== purA, Adenylosuccinate synthetase in Pseudomonas putida [Q88DD8] ==

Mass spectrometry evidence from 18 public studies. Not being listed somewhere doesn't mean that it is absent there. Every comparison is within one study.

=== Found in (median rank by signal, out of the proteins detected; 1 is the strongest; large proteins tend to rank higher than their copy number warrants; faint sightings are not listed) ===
cultured cells: rank 140 of 2000 (17 studies, middle half 100 to 170)

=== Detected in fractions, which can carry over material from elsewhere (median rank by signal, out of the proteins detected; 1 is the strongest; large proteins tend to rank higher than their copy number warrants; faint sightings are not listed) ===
cultured cells, membranes: rank 140 of 2400 (1 study)

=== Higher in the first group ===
p-coumarate added to D-alanine and L-malate vs D-alanine and L-malate alone, in engineered Pseudomonas putida KT2440 strain grown in M9 minimal medium: 2.2x (n=3)

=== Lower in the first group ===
L-malate added to D-alanine vs D-alanine alone, in engineered Pseudomonas putida KT2440 strain grown in M9 minimal medium: 1.9x (n=3)
CRISPRi of PP_0813, PP_0814, PP_1769 vs control strain, in Pseudomonas putida KT2440 isoprenol-producing CRISPRi strains: 1.7x (n=3)